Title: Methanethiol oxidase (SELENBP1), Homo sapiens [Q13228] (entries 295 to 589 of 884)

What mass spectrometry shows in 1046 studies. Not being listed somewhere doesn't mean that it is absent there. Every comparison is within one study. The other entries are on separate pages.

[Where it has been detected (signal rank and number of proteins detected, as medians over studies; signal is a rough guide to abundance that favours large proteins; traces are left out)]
- gastric tumor stroma; rank 580 of 1500 (1 study)
- blood neutrophils; rank 820 of 3100 (3 studies, 800 to 1600)
- pancreatic duct-like organoids; rank 1100 of 5200 (2 studies, 240 to 1900)
- decidua; rank 660 of 1900 (1 study)
- LM3 cells; rank 1100 of 5300 (1 study)
- mesangial cells; rank 1300 of 6800 (1 study)
- blood serum; rank 350 of 520 (3 studies, 280 to 800)
- lens; rank 480 of 980 (1 study)
- D283 Med cells; rank 1500 of 9600 (1 study)
- placental villi; rank 880 of 3200 (1 study)
- skin dermal-epidermal junction; rank 470 of 920 (1 study)
- high-grade glioma; rank 910 of 3500 (2 studies, 600 to 1200)
- osteoblasts; rank 1300 of 7100 (1 study)
- cytotrophoblast progenitor cells; rank 840 of 2900 (1 study)
- glioblastoma tumor; rank 880 of 3100 (1 study)
- cerebral organoids; rank 1200 of 5700 (8 studies, middle half 900 to 1400)
- iPSC-derived midbrain dopaminergic neurons; rank 1300 of 6800 (2 studies, 1200 to 1400)
- duodenum; rank 580 of 1300 (2 studies, 420 to 740)
- sperm; rank 920 of 3300 (8 studies, middle half 720 to 2000)
- saliva; rank 450 of 770 (1 study)
- PC-3 cells; rank 1300 of 6600 (8 studies, middle half 980 to 1500)
- blood plasma; rank 470 of 840 (5 studies, 13 to 720)
- glioblastoma; rank 1200 of 5000 (6 studies, 420 to 4000)
- prostate cancer cells; rank 730 of 2000 (3 studies, 340 to 1300)
- SGBS preadipocytes; rank 840 of 2600 (1 study)
- peripheral blood AML blasts; rank 1200 of 5500 (1 study)
- HFFF2 cells; rank 1400 of 6700 (1 study)
- cerebellar cortex; rank 560 of 1100 (2 studies, 520 to 600)
- DLD-1 cells; rank 1100 of 4200 (8 studies, middle half 860 to 1400)
- A549-hACE2 cells; rank 1400 of 6700 (1 study)
- coronary artery smooth muscle cells; rank 1000 of 3600 (2 studies, 760 to 1300)
- epiretinal membrane; rank 580 of 1200 (1 study)
- HFF-1 cells; rank 1500 of 7200 (2 studies, 980 to 1900)
- iPSC-derived cardiomyocyte differentiation culture; rank 1100 of 4400 (1 study)
- teratoma; rank 1000 of 3400 (1 study)
- bile duct; rank 910 of 2800 (2 studies, 340 to 1500)
- pancreatic tumor epithelium; rank 980 of 3200 (1 study)
- craniopharyngioma; rank 1100 of 3600 (1 study)
- LS1034 cells; rank 1600 of 7900 (1 study)
- follicular fluid; rank 560 of 980 (1 study)
- VL-17A cells; rank 1400 of 6100 (1 study)
- amniotic fluid; rank 750 of 1700 (2 studies, 610 to 880)
- telencephalic organoids; rank 1400 of 5900 (1 study)
- oral squamous cell carcinoma; rank 1200 of 4600 (1 study)
- MEL202 R625G-DEG cells; rank 1600 of 7900 (1 study)
- Hs68 cells; rank 630 of 1200 (1 study)
- inner annulus fibrosus; rank 580 of 970 (1 study)
- neural retina; rank 540 of 810 (1 study)
- A549-hACE2 cells (Homo sapiens with Severe acute respiratory syndrome coronavirus 2); rank 1500 of 6700 (1 study)
- 22Rv1 cells; rank 1400 of 5100 (8 studies, middle half 980 to 1700)
- OE19 cells; rank 1100 of 3200 (1 study)
- hippocampal graft (Homo sapiens with Mus musculus); rank 1700 of 7600 (1 study)
- ovarian clear cell carcinoma cells; rank 1500 of 6100 (1 study)
- PNT1A cells; rank 1400 of 5300 (1 study)
- kidney organoids; rank 1200 of 3800 (2 studies, 820 to 1600)
- K562 cells; rank 1500 of 6100 (21 studies, middle half 1300 to 1900)
- temporal cortex; rank 1400 of 4800 (2 studies, 1200 to 1500)
- NCM460 cells; rank 720 of 1300 (1 study)
- Huh1 cells; rank 1500 of 5900 (2 studies, 1400 to 1700)
- HPAF-II cells; rank 950 of 2300 (2 studies, 800 to 1100)
- LS174T cells; rank 1400 of 4700 (2 studies, 670 to 2100)
- bone marrow stromal cells; rank 1100 of 2800 (2 studies, 990 to 1100)
- differentiated neural progenitor cells; rank 1500 of 5900 (1 study)
- foreskin fibroblasts; rank 1400 of 5100 (2 studies, 740 to 2200)
- prostate tumor orthograft (Homo sapiens with Mus musculus); rank 1100 of 3000 (1 study)
- iPSC-derived neuronal cells; rank 1800 of 7600 (1 study)
- jejunal enteroids; rank 1700 of 6700 (1 study)
- embryoid bodies; rank 1800 of 7200 (1 study)
- hESC-derived organoids; rank 1800 of 7200 (1 study)
- UPMM3 cells; rank 1200 of 3200 (1 study)
- HCC1937 cells; rank 1400 of 4100 (1 study)
- Huh7 cells; rank 1900 of 7900 (6 studies, 960 to 2600)
- stem cell-derived cerebral organoids; rank 1600 of 5600 (1 study)
- pancreatic tumor stroma; rank 950 of 1900 (1 study)
- SNU-423 cells; rank 1800 of 6600 (1 study)
- brainstem organoids; rank 1200 of 3000 (1 study)
- stratum corneum; rank 1300 of 3500 (1 study)
- epidermis; rank 1100 of 2400 (2 studies, 1000 to 1100)
- cardiac organoids; rank 1600 of 5200 (2 studies, 800 to 2400)
- dermal fibroblasts; rank 1700 of 5700 (8 studies, middle half 1300 to 1800)
- HepG2 cells; rank 1800 of 6200 (19 studies, middle half 1400 to 2500)
- renal proximal tubular epithelial cells; rank 1900 of 7500 (1 study)
- cardiac fibroblasts; rank 1300 of 3200 (2 studies, 880 to 1700)
- AsPC-1 cells; rank 1400 of 4000 (3 studies, 640 to 1600)
- OMM2.5 cells; rank 1300 of 3400 (1 study)
- Huh7 cells (Homo sapiens with SARS coronavirus); rank 1800 of 6500 (1 study)
- intestinal epithelial cell monolayers; rank 1700 of 5500 (1 study)
- NT2-D1 cells; rank 1600 of 4800 (1 study)
- Tig120 fibroblasts; rank 1400 of 3500 (1 study)
- Caco-2 cells (Homo sapiens with Severe acute respiratory syndrome coronavirus 2); rank 1600 of 4900 (3 studies, 810 to 2500)
- renal proximal tubular epithelial cells (Homo sapiens with BK polyomavirus); rank 2000 of 7500 (1 study)
- H441 cells; rank 2100 of 7700 (2 studies, 1800 to 2400)
- brain organoids (Homo sapiens with Oropouche virus); rank 1700 of 5200 (1 study)
- A-498 cells; rank 1700 of 5300 (2 studies, 1200 to 2200)
- Huh7 cells (Homo sapiens with MERS coronavirus); rank 2000 of 6900 (1 study)
- HepAD38 cells; rank 1600 of 4400 (1 study)
- bone marrow mesenchymal stromal cells; rank 1700 of 4800 (2 studies, 1500 to 1900)
- iPSC-derived neural cells; rank 2200 of 8300 (1 study)
- NIH:OVCAR-3 cells; rank 1700 of 4900 (1 study)
- mesenchymal stem cells; rank 2100 of 7500 (1 study)
- NUGC cells; rank 1200 of 2200 (1 study)
- HCCLM3 cells; rank 1900 of 5800 (1 study)
- cholangiocytes; rank 2200 of 7500 (1 study)
- neural progenitor cells; rank 2000 of 6500 (4 studies, 900 to 3400)
- kidney tubular epithelial cells; rank 2400 of 9200 (1 study)
- embryonic stem cells; rank 2300 of 8100 (4 studies, 1500 to 4000)
- HFFF-TERT fibroblasts (Homo sapiens with human cytomegalovirus); rank 2000 of 5800 (1 study)
- skin fibroblasts; rank 1600 of 4100 (9 studies, middle half 1300 to 2400)
- iPSC-derived cardiomyocytes; rank 2000 of 6100 (6 studies, 1200 to 3400)
- peripheral blood leukemia cells; rank 2000 of 5600 (3 studies, 1900 to 2500)
- HUVEC; rank 2300 of 7500 (4 studies, 1600 to 3800)
- gastric cancer cell lines; rank 2300 of 7500 (1 study)
- MCF10A cells; rank 2200 of 6800 (6 studies, 670 to 4400)
- trophectoderm stem cells; rank 1500 of 3000 (1 study)
- Merkel cell carcinoma xenograft tumor (Homo sapiens with Mus musculus); rank 2800 of 11000 (1 study)
- Huh7 cells (Homo sapiens with Severe acute respiratory syndrome coronavirus 2); rank 2400 of 7600 (1 study)
- C3A cells; rank 1600 of 3400 (1 study)
- PC-3 and PC-3M cells; rank 1400 of 2600 (1 study)
- iPS cells; rank 2200 of 6700 (2 studies)
- fibroblasts; rank 2100 of 5700 (4 studies, 1700 to 2900)
- SU-DIPGXIII cells; rank 1400 of 2600 (1 study)
- fibroblasts (Homo sapiens with Murine respirovirus); rank 2400 of 7300 (1 study)
- umbilical vein endothelial cells; rank 2100 of 5900 (3 studies, 1800 to 3600)
- iPSC-derived midbrain progenitor cells; rank 2300 of 6700 (1 study)
- imBMEP-A cells; rank 1700 of 3500 (1 study)
- gastric tumor tissue immune cells; rank 1100 of 1600 (1 study)
- H1944 cells; rank 1500 of 2700 (1 study)
- neural stem cells; rank 2600 of 8400 (2 studies, 1200 to 4000)
- BJ-5ta cells; rank 2300 of 6400 (1 study)
- BT-549 cells; rank 2200 of 5900 (2 studies, 1100 to 3300)
- head and neck squamous cell carcinoma tumor; rank 2800 of 9200 (1 study)
- bone marrow; rank 1300 of 1900 (1 study)
- bone marrow stromal stem cells; rank 1800 of 3700 (1 study)
- iPSC-derived myoblasts; rank 2200 of 5700 (1 study)
- OMM2.3 cells; rank 1700 of 3300 (1 study)
- T-REx-293 cells; rank 2800 of 8900 (1 study)
- epithelial cells; rank 1600 of 2900 (1 study)
- H460 cells; rank 2400 of 6500 (1 study)
- MO3.13 cells; rank 1700 of 3200 (1 study)
- OVCAR-3 cells; rank 2800 of 8700 (2 studies, 1400 to 4200)
- myotubes; rank 2100 of 4800 (1 study)
- SNU-387 cells; rank 2400 of 6300 (2 studies, 1900 to 3000)
- iPSC-derived dopaminergic neurons; rank 2800 of 8800 (1 study)
- HEK293T cells; rank 2400 of 6300 (24 studies, middle half 2100 to 2600)
- cortical organoids; rank 2100 of 4900 (4 studies, 760 to 2900)
- OECM-1 cells; rank 2500 of 6700 (1 study)
- HEK293 cells; rank 2600 of 7000 (32 studies, middle half 1900 to 3300)
- 293T cells; rank 2700 of 7600 (1 study)
- 293T cells (Homo sapiens with Severe acute respiratory syndrome coronavirus 2); rank 2700 of 7600 (1 study)
- induced neurons; rank 2500 of 6700 (4 studies, 1500 to 3400)
- induced pluripotent stem cells; rank 2800 of 7800 (12 studies, middle half 2500 to 3200)
- IMR-90 cells; rank 2700 of 7500 (1 study)
- pancreatic stellate cells; rank 2000 of 4200 (1 study)
- aortic smooth muscle cells; rank 2300 of 5300 (1 study)
- CFPAC-1 cells; rank 1500 of 2300 (1 study)
- aortic endothelial cells; rank 2900 of 8600 (1 study)
- brain endothelial cells; rank 2900 of 8500 (1 study)
- Burkitt lymphoma tumor; rank 2200 of 4900 (1 study)
- giant cell tumor of bone cells; rank 2700 of 7000 (1 study)
- iPSC-derived astrocytes; rank 2700 of 6800 (4 studies, 1000 to 3600)
- MDA-MB-231 cells; rank 2500 of 6200 (13 studies, middle half 2300 to 3000)
- middle temporal gyrus; rank 1800 of 3200 (1 study)
- WI-38 cells; rank 1600 of 2500 (1 study)
- A549 cells; rank 2600 of 6400 (23 studies, middle half 2000 to 3100)
- double-positive cells; rank 2500 of 5800 (1 study)
- Flp-In T-REx 293 cells; rank 3100 of 8300 (1 study)
- NCI-H1975 cells; rank 2500 of 5500 (2 studies, 1300 to 3700)
- hCMEC/D3 cells; rank 2500 of 5500 (2 studies, 2100 to 2900)
- esophageal epithelium; rank 1700 of 2500 (1 study)
- sensorimotor cortex; rank 2000 of 3200 (1 study)
- MIA PaCa-2 cells; rank 3100 of 7800 (2 studies, 2300 to 3800)
- pancreatic cancer cell lines; rank 2100 of 3500 (1 study)
- Huh-7 Lunet cells; rank 1800 of 2700 (1 study)
- fibroblasts (Homo sapiens with Human betaherpesvirus 5); rank 2900 of 6900 (1 study)
- HFF-1 cells (Homo sapiens with Human betaherpesvirus 5); rank 2500 of 5100 (1 study)
- LM2 cells; rank 3000 of 7100 (1 study)
- A549 cells (Homo sapiens with Simian adenovirus Y25 with Severe acute respiratory syndrome coronavirus 2); rank 2800 of 6400 (1 study)
- neural stem cell spheroids; rank 1800 of 2600 (1 study)
- bone marrow mesenchymal stem cells; rank 2600 of 5500 (2 studies, 1700 to 3600)
- blood outgrowth endothelial cells; rank 3200 of 8300 (1 study)
- HFFF2 cells (Homo sapiens with Human betaherpesvirus 5); rank 3000 of 6800 (1 study)
- 2102Ep cells; rank 2000 of 3200 (1 study)
- bone marrow plasma cells; rank 2500 of 4900 (2 studies, 2400 to 2600)
- KM12SM cells; rank 2900 of 6700 (1 study)
- HFFF-TERT fibroblasts (Homo sapiens with Human betaherpesvirus 5); rank 3100 of 7000 (2 studies, 990 to 5100)
- neurons; rank 2800 of 5800 (1 study)
- iPSC-derived neurons; rank 3400 of 8100 (3 studies, 1700 to 4700)
- A549 cells (Homo sapiens with Severe acute respiratory syndrome coronavirus 2); rank 2900 of 6000 (2 studies, 2800 to 3100)
- A549 cells (Homo sapiens with Influenza A virus); rank 3600 of 8800 (2 studies, 1700 to 5400)
- iPSC-derived cardiac cells; rank 3200 of 6800 (1 study)
- fibroblasts (Homo sapiens with human cytomegalovirus); rank 3100 of 6600 (1 study)
- induced hepatocytes; rank 3000 of 5900 (1 study)
- SK-N-BE(2) cells; rank 3000 of 6000 (1 study)
- diffuse intrinsic pontine glioma cells; rank 2300 of 3300 (1 study)
- hepatic progenitor cells; rank 2300 of 3400 (1 study)
- astrocytes (Homo sapiens with Severe acute respiratory syndrome coronavirus 2); rank 3000 of 5600 (1 study)
- cardiac endothelial cells; rank 3700 of 8400 (1 study)
- skin tumor; rank 3200 of 6500 (1 study)
- astrocytes (Homo sapiens with Human immunodeficiency virus 1 with Severe acute respiratory syndrome coronavirus 2); rank 3000 of 5600 (1 study)
- H4 neuroglioma cells; rank 2400 of 3500 (1 study)
- bone marrow mesenchymal progenitor cells; rank 2400 of 3500 (1 study)
- iPSC-derived macrophages; rank 3500 of 7200 (2 studies, 3300 to 3600)
- HCT-15 cells; rank 3000 of 5400 (1 study)
- A549-ACE2 cells (Homo sapiens with Severe acute respiratory syndrome coronavirus 2); rank 3300 of 6300 (1 study)
- astrocytes; rank 3100 of 5600 (1 study)
- kidney endothelial cells; rank 3900 of 8500 (1 study)
- endothelial colony forming cells; rank 3800 of 8300 (1 study)
- lung endothelial cells; rank 3900 of 8500 (1 study)
- KM12L4a cells; rank 3200 of 5600 (1 study)
- A549-ACE2 cells; rank 3500 of 6300 (1 study)
- HFFF-TERT fibroblasts; rank 3700 of 6900 (2 studies, 2900 to 4500)
- cultured breast cell line; rank 3700 of 6900 (1 study)
- osteosarcoma cells; rank 3800 of 7100 (1 study)
- tumor pericytes; rank 3400 of 5600 (1 study)
- brain microvascular endothelial cells; rank 3300 of 5300 (3 studies, 2700 to 5000)
- iPSC-derived cardioids; rank 3100 of 4600 (1 study)
- urothelial cells (Homo sapiens with BK polyomavirus); rank 4000 of 7500 (1 study)
- 1321N1 cells; rank 4800 of 11000 (1 study)
- NALM-6 cells; rank 4200 of 8100 (1 study)
- pluripotent stem cells; rank 3500 of 5600 (1 study)
- urothelial cells; rank 4000 of 7500 (1 study)
- HEK293 Flp-In cells; rank 4300 of 8400 (1 study)
- liver endothelial cells; rank 4300 of 8400 (1 study)
- SW480 cells; rank 4400 of 8500 (3 studies, 3300 to 5400)
- HFFF-TERT fibroblasts (Homo sapiens with Vaccinia virus); rank 4000 of 6900 (2 studies, 3300 to 4700)
- SUM159PT cells; rank 3600 of 5500 (3 studies, 3400 to 4900)
- granulosa cells; rank 3600 of 5700 (1 study)
- AML blasts; rank 3500 of 5000 (1 study)
- 1BR3-hTERT cells; rank 4300 of 7400 (1 study)
- HT-1080 cells; rank 4500 of 8200 (1 study)
- iPSC-derived endothelial cells; rank 4100 of 6700 (1 study)
- Flp-In 293 cells; rank 4500 of 7700 (1 study)
- organotypic epidermis; rank 4200 of 6700 (1 study)
- blastocyst; rank 3900 of 5800 (1 study)
- N/TERT-1 keratinocytes; rank 4400 of 6900 (1 study)
- hepatic stellate cells; rank 4200 of 6400 (1 study)
- QBI-293 cells; rank 4400 of 7000 (1 study)
- luminal progenitor cells; rank 4100 of 5800 (1 study)
- skin organoid epidermis; rank 4600 of 7100 (1 study)
- proximal tubular epithelial cells; rank 4400 of 6400 (1 study)
- SH-SY5Y cells; rank 5400 of 9500 (2 studies, 4900 to 5900)
- mobilized peripheral blood CD34+ cells; rank 5100 of 8300 (1 study)
- trophectoderm-like cells; rank 5200 of 8600 (1 study)
- placenta barrier model; rank 4800 of 7000 (1 study)
- SK-MEL-28 cells; rank 6200 of 11000 (1 study)

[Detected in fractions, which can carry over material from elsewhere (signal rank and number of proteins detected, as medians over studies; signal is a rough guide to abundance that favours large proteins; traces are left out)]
- blood, depleted of abundant proteins; rank 15 of 710 (1 study)
- bronchoalveolar lavage fluid, depleted of abundant proteins; rank 44 of 1200 (2 studies, 20 to 69)
- lung, soluble fraction; rank 79 of 2300 (1 study)
- HepaRG cells, culture medium; rank 44 of 640 (1 study)
- gastric mucus, mucus; rank 55 of 970 (1 study)
- LNCaP cells, extracellular vesicles; rank 120 of 3800 (1 study)
- DiFi cells, supermeres; rank 92 of 1100 (2 studies, 83 to 100)
- primary hepatocytes, culture medium; rank 87 of 870 (1 study)
- nasal epithelial cells, mucus; rank 200 of 4000 (1 study)
- cerebrospinal fluid, extracellular vesicles; rank 69 of 470 (1 study)
- liver, S9 fraction; rank 95 of 850 (1 study)
- retina, lysis buffer extract; rank 220 of 4400 (1 study)
- hippocampus, lysis buffer extract; rank 230 of 4300 (1 study)
- spinal cord, synaptoneurosomes; rank 260 of 5500 (1 study)
- bronchial epithelial cells, mucus; rank 220 of 4000 (1 study)
- liver, RIPA-soluble fraction; rank 170 of 2200 (1 study)
- hemodialysis filter membrane eluate, eluate; rank 120 of 1000 (1 study)
- white matter, extracellular vesicles; rank 240 of 3500 (1 study)
- wastewater, soluble fraction (Homo sapiens with Sus scrofa with Gallus gallus with Bos taurus with Rattus norvegicus with Mus musculus); rank 110 of 620 (1 study)
- Brodmann area 39 cortex, sarkosyl-insoluble fraction; rank 150 of 1200 (1 study)
- adipocytes, culture medium; rank 180 of 1600 (1 study)
- skin, cellular extract; rank 200 of 1500 (1 study)
- liver, low-speed pellet; rank 310 of 3600 (1 study)
- aortic valve, extracellular vesicles; rank 160 of 900 (1 study)
- liver, RIPA-insoluble fraction; rank 220 of 1600 (1 study)
- MCF-7 cells, culture medium; rank 130 of 580 (1 study)
- retinal pigment epithelium, mitochondria-enriched fraction; rank 350 of 4100 (1 study)
- breast adipose tissue, extracellular vesicles; rank 260 of 2300 (1 study)
- LS1034 cells, culture medium; rank 430 of 5700 (1 study)
- blood serum, depleted of abundant proteins; rank 190 of 1100 (2 studies, 180 to 210)
- retina, RIPA buffer extract; rank 390 of 4600 (1 study)
- frontal cortex, high-speed pellet; rank 210 of 1100 (1 study)
- dermis, salt-extractable matrix; rank 160 of 640 (1 study)
- liver, microsomes; rank 410 of 3800 (1 study)
- prefrontal cortex, large extracellular vesicles; rank 220 of 1100 (1 study)
- blood plasma, depleted of abundant proteins; rank 260 of 1400 (3 studies, 200 to 380)
- cerebrospinal fluid, depleted of abundant proteins; rank 270 of 1400 (2 studies, 180 to 370)
- stomach, ultrafiltrate below 10 kDa; rank 300 of 1700 (1 study)
- hippocampus, RIPA buffer extract; rank 490 of 4200 (1 study)
- frontal cortex, aggregate-depleted supernatant; rank 300 of 1500 (1 study)
- aorta, whole extract; rank 270 of 1200 (1 study)
- MCF-7 cells, extracellular vesicles; rank 360 of 2000 (1 study)
- amniotic fluid, extracellular vesicles; rank 500 of 3400 (3 studies, 480 to 750)
- engineered vascular tissue, soluble extract; rank 770 of 8100 (1 study)
- MDA-MB-468 cells, culture medium; rank 420 of 2400 (1 study)
- red blood cells, membranes; rank 290 of 1100 (1 study)
- lung, insoluble fraction; rank 320 of 1400 (1 study)
- MHCC97L cells, culture medium; rank 290 of 1100 (1 study)
- glomerulus, cellular fraction; rank 430 of 2300 (1 study)
- brain, total lysate; rank 300 of 1100 (1 study)